# polB, DNA polymerase II in Escherichia coli [P21189]

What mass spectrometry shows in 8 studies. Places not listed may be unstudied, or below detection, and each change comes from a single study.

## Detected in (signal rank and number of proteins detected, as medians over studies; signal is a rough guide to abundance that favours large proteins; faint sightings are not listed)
cultured cells | rank 1200 of 2500 (6 studies, 560 to 1800)

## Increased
fur deletion vs wild type, anaerobic growth [uropathogenic Escherichia coli CFT073 cells grown in MOPS glucose minimal medium]: 1.8-fold (n=3)
corramycin (0.125x MIC) vs DMSO [Escherichia coli ATCC 25922 cells grown in LB to early stationary phase]: 3.7-fold (n=4)
Resc4 expression vs natural metC expression [soluble fraction of E. coli delta metC cells grown in minimal medium to stationary phase]: quantified only in Resc4 soluble (n=3)

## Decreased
sdsR deletion vs wild type [Escherichia coli K-12 MG1655 cells grown in Gutnick minimal medium and nitrogen-starved for 24 h]: 1.6-fold (n=3)